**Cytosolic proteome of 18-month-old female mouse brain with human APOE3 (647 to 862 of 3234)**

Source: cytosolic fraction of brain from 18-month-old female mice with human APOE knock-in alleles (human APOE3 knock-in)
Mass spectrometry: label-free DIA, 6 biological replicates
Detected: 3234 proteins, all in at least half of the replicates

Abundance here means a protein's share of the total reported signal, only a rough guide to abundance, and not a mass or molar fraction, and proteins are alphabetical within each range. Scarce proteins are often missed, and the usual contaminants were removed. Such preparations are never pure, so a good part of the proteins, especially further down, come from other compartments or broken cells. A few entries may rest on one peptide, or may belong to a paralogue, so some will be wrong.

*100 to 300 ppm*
symbol	accession	name	usual_location
Aars1	Q8BGQ7	Alanine--tRNA ligase, cytoplasmic	cytoplasm and nucleus
Acot13	Q9CQR4	Acyl-coenzyme A thioesterase 13	cytoplasm and cytosol
Acsbg1	Q99PU5	Long-chain-fatty-acid--CoA ligase ACSBG1	cytoplasm and cytoplasmic vesicle
Acsf2	Q8VCW8	Medium-chain acyl-CoA ligase ACSF2, mitochondrial	mitochondrion
Acss1	Q99NB1	Acetyl-coenzyme A synthetase 2-like, mitochondrial	mitochondrion
Add2	Q9QYB8	Beta-adducin	cytoplasm and cytoskeleton
Adk	P55264	Adenosine kinase	nucleus and cytoplasm
Adss2	P46664	Adenylosuccinate synthetase isozyme 2	cytoplasm and mitochondrion
Alad	P10518	Delta-aminolevulinic acid dehydratase	cytoplasm and cytosol
Aldh1b1	Q9CZS1	Aldehyde dehydrogenase X, mitochondrial	mitochondrion
Aldh9a1	Q9JLJ2	4-trimethylaminobutyraldehyde dehydrogenase	cytoplasm and cytosol
Ap1g1	P22892	AP-1 complex subunit gamma-1	Golgi and cytoplasmic vesicle
Ap1m1	P35585	AP-1 complex subunit mu-1	Golgi and cytoplasmic vesicle
Ap3b2	Q9JME5	AP-3 complex subunit beta-2	cytoplasmic vesicle and clathrin-coated vesicle membrane
Apoa1	Q00623	Apolipoprotein A-I	secreted
Arhgap1	Q5FWK3	Rho GTPase-activating protein 1	cytoplasm
Aspa	Q8R3P0	Aspartoacylase	cytoplasm and nucleus
Ass1	P16460	Argininosuccinate synthase	cytoplasm and cytosol
Atic	Q9CWJ9	Bifunctional purine biosynthesis protein ATIC	cytoplasm and cytosol
Atp12a	Q9Z1W8	Potassium-transporting ATPase alpha chain 2	apical cell membrane
Atp2a2	O55143	Sarcoplasmic/endoplasmic reticulum calcium ATPase 2	endoplasmic reticulum and sarcoplasmic reticulum membrane
Atp2b1	G5E829	Plasma membrane calcium-transporting ATPase 1	cell membrane and basolateral cell membrane
Atp6v0c	P63082	V-type proton ATPase 16 kDa proteolipid subunit c	cytoplasmic vesicle and clathrin-coated vesicle membrane
Atp6v1f	Q9D1K2	V-type proton ATPase subunit F	cytoplasmic vesicle and secretory vesicle
Bag6	Q9Z1R2	Large proline-rich protein BAG6	cytoplasm and cytosol
Blvra	Q9CY64	Biliverdin reductase A	cytoplasm and cytosol
Bola1	Q9D8S9	BolA-like protein 1	mitochondrion
Bphl	Q8R164	Serine hydrolase BPHL	mitochondrion
C1qa	P98086	Complement C1q subcomponent subunit A	secreted and cell surface
C1qb	P14106	Complement C1q subcomponent subunit B	secreted and cell surface
C1qbp	O35658	Complement component 1 Q subcomponent-binding protein, mitochondrial	mitochondrion and nucleus
Cab39l	Q9DB16	Calcium-binding protein 39-like	
Cadm3	Q99N28	Cell adhesion molecule 3	cell membrane and cell junction
Camk2d	Q6PHZ2	Calcium/calmodulin-dependent protein kinase type II subunit delta	cell membrane and sarcolemma
Canx	P35564	Calnexin	endoplasmic reticulum and mitochondrion
Carhsp1	Q9CR86	Calcium-regulated heat stable protein 1	cytoplasm and p-body
Cars1	Q9ER72	Cysteine--tRNA ligase, cytoplasmic	cytoplasm
Cbr3	Q8K354	Carbonyl reductase [NADPH] 3	cytoplasm
Ckap5	A2AGT5	Cytoskeleton-associated protein 5	cytoplasm and cytoskeleton
Clasp2	Q8BRT1	CLIP-associating protein 2	cytoplasm and cytoskeleton
Copg1	Q9QZE5	Coatomer subunit gamma-1	cytoplasm and cytosol
Cops6	O88545	COP9 signalosome complex subunit 6	cytoplasm and nucleus
Coro1b	Q9WUM3	Coronin-1B	cytoplasm and cytoskeleton
Coro1c	Q9WUM4	Coronin-1C	cell membrane and cell projection
Cplx2	P84086	Complexin-2	cytoplasm and cytosol
Crk	Q64010	Adapter molecule crk	cytoplasm and cell membrane
Cse1l	Q9ERK4	Exportin-2	cytoplasm and nucleus
Cst3	P21460	Cystatin-C	secreted
Ctbp1	O88712	C-terminal-binding protein 1	cytoplasm and nucleus
Cul5	Q9D5V5	Cullin-5	nucleus
Cyb5b	Q9CQX2	Cytochrome b5 type B	mitochondrion
Dcps	Q9DAR7	m7GpppX diphosphatase	cytoplasm and nucleus
Ddc	O88533	Aromatic-L-amino-acid decarboxylase	
Ddx3y	Q62095	ATP-dependent RNA helicase DDX3Y	cytoplasm and nucleus
Ddx5	Q61656	Probable ATP-dependent RNA helicase DDX5	nucleus and nucleolus
Ddx6	P54823	Probable ATP-dependent RNA helicase DDX6	cytoplasm and p-body
Dhx15	O35286	ATP-dependent RNA helicase DHX15	nucleus and nucleolus
Dlg1	Q811D0	Disks large homolog 1	cell membrane and basolateral cell membrane
Dnpep	Q9Z2W0	Aspartyl aminopeptidase	cytoplasm
Dpp3	Q99KK7	Dipeptidyl peptidase 3	cytoplasm and cytosol
Dynll2	Q9D0M5	Dynein light chain 2, cytoplasmic	cytoplasm and cytoskeleton
Echs1	Q8BH95	Enoyl-CoA hydratase, mitochondrial	mitochondrion
Eif3a	P23116	Eukaryotic translation initiation factor 3 subunit A	cytoplasm and cytoskeleton
Eif4b	Q8BGD9	Eukaryotic translation initiation factor 4B	
Elavl2	Q60899	ELAV-like protein 2	
Enoph1	Q8BGB7	Enolase-phosphatase E1	cytoplasm and nucleus
Ensa	P60840	Alpha-endosulfine	cytoplasm
Epb41l2	O70318	Band 4.1-like protein 2	cytoplasm and cytoskeleton
Erp29	P57759	Endoplasmic reticulum resident protein 29	endoplasmic reticulum and melanosome
Etf1	Q8BWY3	Eukaryotic peptide chain release factor subunit 1	cytoplasm
Fahd2a	Q3TC72	Oxaloacetate tautomerase Fahd2a, mitochondrial	mitochondrion
Fech	P22315	Ferrochelatase, mitochondrial	mitochondrion
Gap43	P06837	Neuromodulin	cell membrane and cell projection
Gclc	P97494	Glutamate--cysteine ligase catalytic subunit	
Gdap1l1	Q8VE33	Ganglioside-induced differentiation-associated protein 1-like 1	
Gmpr	Q9DCZ1	GMP reductase 1	
Gnai1	B2RSH2	Guanine nucleotide-binding protein G(i) subunit alpha-1	nucleus and cytoplasm
Gnaz	O70443	Guanine nucleotide-binding protein G(z) subunit alpha	membrane
Gnl1	P36916	Guanine nucleotide-binding protein-like 1	
Gphn	Q8BUV3	Gephyrin	postsynaptic cell membrane and cell membrane
Gpm6a	P35802	Neuronal membrane glycoprotein M6-a	cell membrane and cell projection
Hadha	Q8BMS1	Trifunctional enzyme subunit alpha, mitochondrial	mitochondrion
Hibadh	Q99L13	3-hydroxyisobutyrate dehydrogenase, mitochondrial	mitochondrion
Hibch	Q8QZS1	3-hydroxyisobutyryl-CoA hydrolase, mitochondrial	mitochondrion
Hnrnpa0	Q9CX86	Heterogeneous nuclear ribonucleoprotein A0	nucleus
Hnrnpa1	P49312	Heterogeneous nuclear ribonucleoprotein A1	nucleus and cytoplasm
Hpcal1	P62748	Hippocalcin-like protein 1	membrane
Hsd17b10	O08756	3-hydroxyacyl-CoA dehydrogenase type-2	mitochondrion
Hyou1	Q9JKR6	Hypoxia up-regulated protein 1	endoplasmic reticulum
Iars1	Q8BU30	Isoleucine--tRNA ligase, cytoplasmic	cytoplasm and cytosol
Ide	Q9JHR7	Insulin-degrading enzyme	cytoplasm and cytosol
Ipo5	Q8BKC5	Importin-5	cytoplasm and nucleus
Isoc1	Q91V64	Isochorismatase domain-containing protein 1	
Itpa	Q9D892	Inosine triphosphate pyrophosphatase	cytoplasm
Kif2a	P28740	Kinesin-like protein KIF2A	cytoplasm and cytoskeleton
Kpna3	O35344	Importin subunit alpha-4	cytoplasm and nucleus
Lrrc59	Q922Q8	Leucine-rich repeat-containing protein 59	microsome membrane and endoplasmic reticulum
Madd	Q80U28	MAP kinase-activating death domain protein	cell membrane and cytoplasm
Map2k4	P47809	Dual specificity mitogen-activated protein kinase kinase 4	cytoplasm and nucleus
Map4	P27546	Microtubule-associated protein 4	cytoplasm and cytoskeleton
Mapk10	Q61831	Mitogen-activated protein kinase 10	cytoplasm and membrane
Mapre2	Q8R001	Microtubule-associated protein RP/EB family member 2	cytoplasm and cytoskeleton
Mapre3	Q6PER3	Microtubule-associated protein RP/EB family member 3	cytoplasm and cytoskeleton
Mat2a	Q3THS6	S-adenosylmethionine synthase isoform type-2	
Me1	P06801	NADP-dependent malic enzyme	cytoplasm
Mpi	Q924M7	Mannose-6-phosphate isomerase	cytoplasm
Mpp2	Q9WV34	MAGUK p55 subfamily member 2	cell projection and dendrite
Msn	P26041	Moesin	cell membrane and cytoplasm
Mtco2	P00405	Cytochrome c oxidase subunit 2	mitochondrion
Myl6	Q60605	Myosin light polypeptide 6	
Naca	P70670	Nascent polypeptide-associated complex subunit alpha, muscle-specific form	cytoplasm and nucleus
Nagk	Q9QZ08	N-acetyl-D-glucosamine kinase	
Nap1l1	P28656	Nucleosome assembly protein 1-like 1	nucleus and cytoplasm
Nap1l4	Q78ZA7	Nucleosome assembly protein 1-like 4	nucleus and cytoplasm
Naxe	Q8K4Z3	NAD(P)H-hydrate epimerase	mitochondrion and secreted
Nckipsd	Q9ESJ4	NCK-interacting protein with SH3 domain	nucleus
Nif3l1	Q9EQ80	NIF3-like protein 1	cytoplasm and nucleus
P4hb	P09103	Protein disulfide-isomerase	endoplasmic reticulum and melanosome
Paics	Q9DCL9	Bifunctional phosphoribosylaminoimidazole carboxylase/phosphoribosylaminoimidazole succinocarboxamide synthetase	
Pals2	Q9JLB0	Protein PALS2	membrane
Pdcd5	P56812	Programmed cell death protein 5	
Pdcd6ip	Q9WU78	Programmed cell death 6-interacting protein	cytoplasm and cytosol
Pfas	Q5SUR0	Phosphoribosylformylglycinamidine synthase	cytoplasm
Pgd	Q9DCD0	6-phosphogluconate dehydrogenase, decarboxylating	cytoplasm
Picalm	Q7M6Y3	Phosphatidylinositol-binding clathrin assembly protein	cell membrane and membrane
Pik3ca	P42337	Phosphatidylinositol 4,5-bisphosphate 3-kinase catalytic subunit alpha isoform	
Pip4k2c	Q91XU3	Phosphatidylinositol 5-phosphate 4-kinase type-2 gamma	endoplasmic reticulum and cytoplasm
Pkia	P63248	cAMP-dependent protein kinase inhibitor alpha	
Pld3	O35405	5'-3' exonuclease PLD3	endoplasmic reticulum and lysosome
Pnp	P23492	Purine nucleoside phosphorylase	cytoplasm
Por	P37040	NADPH--cytochrome P450 reductase	endoplasmic reticulum
Ppp1cb	P62141	Serine/threonine-protein phosphatase PP1-beta catalytic subunit	cytoplasm and nucleus
Prkacb	P68181	cAMP-dependent protein kinase catalytic subunit beta	cytoplasm and cell membrane
Prpsap2	Q8R574	Phosphoribosyl pyrophosphate synthase-associated protein 2	
Prxl2a	Q9CYH2	Peroxiredoxin-like 2A	cytoplasm and secreted
Psma3	O70435	Proteasome subunit alpha type-3	cytoplasm and nucleus
Psmb5	O55234	Proteasome subunit beta type-5	cytoplasm and nucleus
Psmb6	Q60692	Proteasome subunit beta type-6	cytoplasm and nucleus
Psmc3	O88685	26S proteasome regulatory subunit 6A	cytoplasm and nucleus
Psmc4	P54775	26S proteasome regulatory subunit 6B	cytoplasm and nucleus
Psmd1	Q3TXS7	26S proteasome non-ATPase regulatory subunit 1	
Psmd12	Q9D8W5	26S proteasome non-ATPase regulatory subunit 12	
Psmd13	Q9WVJ2	26S proteasome non-ATPase regulatory subunit 13	
Psmd14	O35593	26S proteasome non-ATPase regulatory subunit 14	
Psmd2	Q8VDM4	26S proteasome non-ATPase regulatory subunit 2	
Psmd3	P14685	26S proteasome non-ATPase regulatory subunit 3	
Psmd7	P26516	26S proteasome non-ATPase regulatory subunit 7	
Ptk2b	Q9QVP9	Protein-tyrosine kinase 2-beta	cytoplasm and perinuclear region
Purb	O35295	Transcriptional regulator protein Pur-beta	nucleus
Rab17	P35292	Ras-related protein Rab-17	recycling endosome membrane and melanosome
Rab5a	Q9CQD1	Ras-related protein Rab-5A	cell membrane and early endosome membrane
Rabggta	Q9JHK4	Geranylgeranyl transferase type-2 subunit alpha	
Ranbp1	P34022	Ran-specific GTPase-activating protein	
Rap1b	Q99JI6	Ras-related protein Rap-1b	cell membrane and cytoplasm
Reep2	Q8VCD6	Receptor expression-enhancing protein 2	membrane
Relch	Q148V7	RAB11-binding protein RELCH	recycling endosome and Golgi
Rpl17	Q9CPR4	Large ribosomal subunit protein uL22	cytoplasm
Rpl23a	P62751	Large ribosomal subunit protein uL23	cytoplasm and nucleus
Rpl26	P61255	Large ribosomal subunit protein uL24	cytoplasm
Rpl31	P62900	Large ribosomal subunit protein eL31	cytoplasm
Rpl32	P62911	Large ribosomal subunit protein eL32	cytoplasm
Rpl9	P51410	Large ribosomal subunit protein uL6	cytoplasm
Rps2	P25444	Small ribosomal subunit protein uS5	cytoplasm and nucleus
Rps20	P60867	Small ribosomal subunit protein uS10	cytoplasm
Rps23	P62267	Small ribosomal subunit protein uS12	cytoplasm and cytosol
Rps3a	P97351	Small ribosomal subunit protein eS1	cytoplasm and nucleus
Rps8	P62242	Small ribosomal subunit protein eS8	cytoplasm and membrane
Rsu1	Q01730	Ras suppressor protein 1	
Rtcb	Q99LF4	RNA-splicing ligase RtcB homolog	nucleus and cytoplasm
RTRAF	Q9CQE8	RNA transcription, translation and transport factor protein	nucleus and cytoplasm
Sacm1l	Q9EP69	Phosphatidylinositol-3-phosphatase SAC1	endoplasmic reticulum and Golgi
Scamp5	Q9JKD3	Secretory carrier-associated membrane protein 5	cell membrane and Golgi
Scrn3	Q3TMH2	Secernin-3	
Sdha	Q8K2B3	Succinate dehydrogenase [ubiquinone] flavoprotein subunit, mitochondrial	mitochondrion
Selenoo	Q9DBC0	Protein adenylyltransferase SelO, mitochondrial	mitochondrion
Septin11	Q8C1B7	Septin-11	cytoplasm and cytoskeleton
Septin8	Q8CHH9	Septin-8	cytoplasm and cytoskeleton
Septin9	Q80UG5	Septin-9	cytoplasm and cytoskeleton
Sgip1	Q8VD37	SH3-containing GRB2-like protein 3-interacting protein 1	membrane and clathrin-coated pit
Slc12a5	Q91V14	Solute carrier family 12 member 5	cell membrane and cell projection
Slc17a7	Q3TXX4	Vesicular glutamate transporter 1	cytoplasmic vesicle and secretory vesicle
Slc32a1	O35633	Vesicular inhibitory amino acid transporter	cytoplasmic vesicle membrane and presynapse
Slk	O54988	STE20-like serine/threonine-protein kinase	cytoplasm
Snap47	Q8R570	Synaptosomal-associated protein 47	endomembrane system and cytoplasm
Snx1	Q9WV80	Sorting nexin-1	endosome membrane and Golgi
Snx2	Q9CWK8	Sorting nexin-2	early endosome membrane and cell projection
Snx27	Q3UHD6	Sorting nexin-27	early endosome membrane and cytoplasm
Snx4	Q91YJ2	Sorting nexin-4	early endosome and early endosome membrane
Sparcl1	P70663	SPARC-like protein 1	secreted and extracellular space
Sugt1	Q9CX34	Protein SGT1 homolog	cytoplasm and nucleus
Sult4a1	P63046	Sulfotransferase 4A1	cytoplasm
Sumo2	P61957	Small ubiquitin-related modifier 2	nucleus and pml body
Sv2a	Q9JIS5	Synaptic vesicle glycoprotein 2A	presynapse and cytoplasmic vesicle
Syncrip	Q7TMK9	Heterogeneous nuclear ribonucleoprotein Q	nucleus and nucleoplasm
Tagln2	Q9WVA4	Transgelin-2	
Taldo1	Q93092	Transaldolase	nucleus and cytoplasm
Tf	Q921I1	Serotransferrin	secreted
Thop1	Q8C1A5	Thimet oligopeptidase	cytoplasm
Tmem33	Q9CR67	Transmembrane protein 33	endoplasmic reticulum and melanosome
Tnpo2	Q99LG2	Transportin-2	cytoplasm and nucleus
Tpd52l2	Q9CYZ2	Tumor protein D54	
Tpp1	O89023	Tripeptidyl-peptidase 1	lysosome and melanosome
Tpp2	Q64514	Tripeptidyl-peptidase 2	cytoplasm and nucleus
Trim28	Q62318	Transcription intermediary factor 1-beta	nucleus
Tuba8	Q9JJZ2	Tubulin alpha-8 chain	cytoplasm and cytoskeleton
Twf1	Q91YR1	Twinfilin-1	cytoplasm and cytoskeleton
Uba3	Q8C878	NEDD8-activating enzyme E1 catalytic subunit	
Ube2m	P61082	NEDD8-conjugating enzyme Ubc12	
Uchl3	Q9JKB1	Ubiquitin carboxyl-terminal hydrolase isozyme L3	cytoplasm
Ufm1	P61961	Ubiquitin-fold modifier 1	nucleus and cytoplasm
Vars1	Q9Z1Q9	Valine--tRNA ligase	
Vat1	Q62465	Synaptic vesicle membrane protein VAT-1 homolog	cytoplasm and mitochondrion
Vcl	Q64727	Vinculin	cell membrane and cell junction
Wdr37	Q8CBE3	WD repeat-containing protein 37	cytoplasm and nucleus
Wdr7	Q920I9	WD repeat-containing protein 7	
Xpnpep1	Q6P1B1	Xaa-Pro aminopeptidase 1	cytoplasm and cytosol